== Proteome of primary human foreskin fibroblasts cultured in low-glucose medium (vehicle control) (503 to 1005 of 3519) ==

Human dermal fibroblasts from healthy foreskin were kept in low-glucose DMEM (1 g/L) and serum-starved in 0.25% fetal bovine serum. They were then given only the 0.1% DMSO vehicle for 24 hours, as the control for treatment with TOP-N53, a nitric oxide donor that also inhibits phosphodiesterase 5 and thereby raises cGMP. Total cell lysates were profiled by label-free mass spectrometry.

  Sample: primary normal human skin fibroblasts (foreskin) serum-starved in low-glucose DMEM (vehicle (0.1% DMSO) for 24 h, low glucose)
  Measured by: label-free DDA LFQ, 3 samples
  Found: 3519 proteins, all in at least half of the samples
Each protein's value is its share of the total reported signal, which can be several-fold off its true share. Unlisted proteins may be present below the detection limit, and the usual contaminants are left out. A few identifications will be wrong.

Gene	Share (ppm)
ALDH18A1	340
MAPK1	340
EIF3B	340
RPL17	340
GLG1	340
AP2M1	340
RPL21	340
CD109	340
MT-CO2	340
PRKAR1A	340
ELN	340
CAPZA1	340
EIF3C/EIF3CL	340
SRSF1	330
ACAT1	330
PDLIM1	330
USO1	330
EIF4A3	330
DCTN1	330
RAB5C	330
RPL19	330
CCN1	320
PGM1	320
EFTUD2	320
ANXA7	320
PTGS1	320
EIF3E	320
RAD23B	320
RPL13A	320
HLA-C	320
DDX5	320
MARS1	320
RPL31	320
UBE2L3	320
CYCS	320
HLA-H	320
ATP5PO	320
RANGAP1	320
MYO1B	310
CSPG4	310
PSMC3	310
G3BP1	310
CTNNB1	310
NUTF2	310
DCTN2	310
IGFBP5	310
SCP2	310
EIF3L	310
PSMD6	300
PSME2	300
SERPINB6	300
GART	300
PTGES3	300
PGRMC1	300
VASP	300
NAGK	300
FAM114A1	300
RAB6A	300
ACO2	290
LMAN1	290
ESD	290
IMMT	290
NAP1L4	290
CMPK1	290
HNRNPUL2	290
TUBB8	290
NSF	290
PRDX3	290
RECQL	290
CRTAP	290
FUS	290
ALDH7A1	290
SSB	290
CPNE1	290
SEC61A1/SEC61A2	290
FUBP1	290
PARVA	290
CTPS1	290
UBE2V1	290
BSG	290
SET/SETSIP	290
SEC22B	280
MOB4	280
ALDH1L2	280
CD81	280
MT2A/MT1X/MT1G	280
TNPO1	280
UQCRC2	280
ETFA	280
RAB2A	280
BASP1	280
VAPA	280
EEA1	280
UPF1	280
CNDP2	280
FH	280
RBMX	280
ALDH9A1	280
RPL23A	270
PSMA4	270
RPL22	270
TPD52L2	270
RBBP4	270
HINT1	270
S100A10	270
RPL27A	270
APMAP	270
PSMC6	270
CNN3	270
HSPE1	270
UQCRC1	270
ATP1B3	270
RAI14	270
SDHA	270
HP1BP3	270
PSMA5	270
AP3B1	270
DBI	270
RPS28	270
PDGFRB	270
EIF4G2	270
H2BC26	270
RPL26	270
TPR	270
LARS1	270
DNM2	270
RPL24	260
PITRM1	260
PSMB5	260
PSMA3	260
ELOB	260
PSMA2	260
ECPAS	260
RPS21	260
BANF1	260
OGDH	260
OTUB1	260
RUVBL1	260
SRSF7	260
SLC25A5	260
KANK2	260
RPL28	260
PCNA	260
PSMB7	260
CAT	260
MAPRE1	260
SEC13	260
ADK	250
EPHX1	250
TNS1	250
IKBIP	250
PEA15	250
RTRAF	250
SAR1A	250
PSMD5	250
RPL32	250
RAB14	250
RPS27	250
ITGA5	250
PSMD12	250
DBNL	250
COPE	250
FARSB	250
COMT	250
PTGIS	250
HSPH1	250
NAMPT	250
CTNND1	240
NDUFS1	240
AK1	240
SF3B2	240
PSMD7	240
SH3BGRL	240
TWF2	240
TMPO	240
MYDGF	240
TFRC	240
SUB1	240
PNP	240
SUN2	240
MTPN	240
PSMB2	240
ALDOC	240
PPA1	240
MACF1	240
FAM120A	240
KARS1	240
LRRC47	240
GOT1	240
LAP3	240
APPL2	240
ETHE1	240
ALCAM	240
HLA-A	240
AKR1A1	240
OAT	230
ANP32B	230
NANS	230
ATP6V1A	230
CAPG	230
NOMO3/NOMO2	230
PGLS	230
DLST	230
SNRPD3	230
PALLD	230
ETF1	230
NNT	230
PFKL	230
ELAVL1	230
RPL36	230
GDI1	230
RUVBL2	230
ARPC5	230
LPP	220
GNB2	220
LMAN2	220
ERO1A	220
CBR3	220
BZW1	220
MYL9	220
HDGF	220
TMED9	220
NEXN	220
BCAP31	220
PRPF19	220
MTCH2	220
PCMT1	220
RNPEP	220
HSD17B10	220
PGRMC2	220
PGM3	220
MYADM	220
CKAP5	220
KHDRBS1	220
ERLIN2	220
SF3A1	220
MGST1	220
EIF3F	220
NUDT21	220
LIMS1	220
RAP1GDS1	220
RPS23	220
TXNL1	220
SYNE1	220
VDAC3	220
UBA6	220
RRAS	220
NUCB2	210
TOMM70	210
PTK7	210
CDC37	210
SNRPN/SNRPB	210
EIF5	210
CORO1B	210
UAP1	210
RHOG	210
EGFR	210
NUCB1	210
C1QBP	210
CAST	210
TFPI2	210
SNRPD2	210
UACA	210
DLD	210
SCRN1	210
PARP1	210
CPPED1	210
TNKS1BP1	210
LTA4H	210
BAG2	210
NCKAP1	210
RBM3	210
PCYOX1	210
NUDC	210
ERP29	210
CNN1	210
PRPS1	210
USP14	210
COL3A1	210
DYNLL1	200
HNRNPUL1	200
ATP5MF	200
GLO1	200
ABCE1	200
CTSC	200
SEC24C	200
SERPINE1	200
TECR	200
EIF6	200
COPS3	200
DDT/DDTL	200
GLS	200
HMGB2	200
KLC1	200
EIF4H	200
RPS26/RPS26P11	200
SNX9	200
ETFB	200
HNRNPF	200
PPP2CB	200
PCK2	200
ACAT2	200
ERH	190
GSPT1	190
GRHPR	190
EIF3M	190
CD248	190
EIF3I	190
TMED10	190
CARS1	190
AP2A2	190
ATP5PB	190
AP3D1	190
MACROH2A1	190
PSMB3	190
CD151	190
CAMK2D	190
AHSA1	190
EIF5B	190
SSR4	190
MANF	190
NUP93	190
TMOD3	190
RANBP1	190
AIMP1	190
HTRA1	190
GPD2	190
NASP	190
PAFAH1B1	190
PSMD8	190
TSN	190
SAMHD1	190
FKBP1A	190
GNA11	190
HNRNPDL	180
DEK	180
PDHB	180
CACYBP	180
MPRIP	180
DECR1	180
PICALM	180
H2AZ2/H2AZ1	180
COX4I1	180
ADIRF	180
HERC4	180
RPS15	180
ROCK1	180
CDK1	180
ACSL3	180
CPNE3	180
CSDE1	180
SRI	180
VPS26A	180
RPL38	180
EIF3D	180
SRSF3	180
ATP6V1B2	180
ERGIC1	180
HEXB	180
SRSF2	180
TPP2	180
NAA15	180
MFGE8	180
CFL2	180
SRM	180
OXSR1	180
SRSF6	180
RPL34	180
CLTA	180
AP1G1	170
DNAJC13	170
GPX8	170
AP1B1	170
GSTM1	170
USP9X/USP9Y	170
RPL35A	170
ARMC9	170
RPS24	170
EIF2S2	170
COPS4	170
TES	170
COX5B	170
TWF1	170
NEK7	170
PSMD4	170
RAB10	170
MCM3	170
COX5A	170
GLRX3	170
APRT	170
SNX1	170
MTAP	170
LETM1	170
FUBP3	170
EPB41L2	170
DAD1	170
ATAD3A	170
RBM14	170
PLXNB2	160
MAT2A	160
ACOT7	160
PHPT1	160
PUF60	160
KPNA4	160
FLII	160
LRPAP1	160
SRP68	160
DDX6	160
CD99	160
RPL35	160
SFXN3	160
ADSS2	160
NAPA	160
SERPINE2	160
CCDC80	160
ALYREF	160
CAD	160
HNRNPA0	160
PTMA	160
STOML2	160
CTSA	160
ALDH2	160
COPS2	160
PSMD14	160
PPP1R7	160
GBF1	160
NCEH1	160
SUMO2	160
SYNPO2	160
SRRM2	160
HNRNPH3	160
PLOD3	160
DYNC1LI1	160
SPARC	150
TGFB1I1	150
HSD17B12	150
PAK2	150
MCM5	150
ACO1	150
COLGALT1	150
SRP9	150
TBCA	150
HSPG2	150
PCOLCE	150
TRIM25	150
U2AF1/U2AF1L4	150
UBAP2L	150
SNRPD1	150
SEC11A	150
GSR	150
HSPA2	150
ATP5F1C	150
CKB	150
FBL	150
GPS1	150
TRIOBP	150
HIBADH	150
HADH	150
U2AF2	150
AHNAK2	150
PDXK	150
RALY	150
SARNP	150
ARL6IP5	140
CCAR2	140
IGF2BP2	140
SUGT1	140
ANP32A	140
SULF1	140
ASS1	140
PPP3CA	140
PSMB6	140
SBDS	140
IPO4	140
UBQLN1	140
ADD1	140
TARDBP	140
PXN	140
ELOC	140
RRM1	140
VASN	140
TMED7	140
GPC1	140
PTGR1	140
NMT1	140
TMEM14C	140
LARP1	140
NRP1	140
BLVRB	140
EIF3K	140
IQGAP3	140
MCM6	140
EHD3	140
RDX	140
STAT3	140
SCFD1	140
IGF2R	140
DPP3	140
THRAP3	140
TPP1	140
SRPRB	140
UFL1	140
EIF3G	140